Mus musculus Chsy3 – Chondroitin sulfate synthase 3

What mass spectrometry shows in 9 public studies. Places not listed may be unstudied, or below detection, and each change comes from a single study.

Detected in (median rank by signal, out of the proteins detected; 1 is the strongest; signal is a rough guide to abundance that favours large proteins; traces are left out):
• B16 cells — no. 2500 of 5600 (1 study)
• B16-F10 cells — no. 3100 of 7400 (1 study)
• lung tumor — no. 3400 of 5500 (1 study)
• striatum — no. 5600 of 8800 (1 study)
• cortical neurons — no. 5800 of 8600 (1 study)
• embryonic fibroblasts — no. 6100 of 8800 (3 studies, 3100 to 6100)

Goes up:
• hepatocyte Tsc1 knockout vs wild type, in livers of adult female mice after 24 h fasting: 1.9x (n=4)
• hepatocyte Tsc1 knockout with RagA GTP vs wild type, in livers of adult female mice after 24 h fasting: 2.7x (n=4)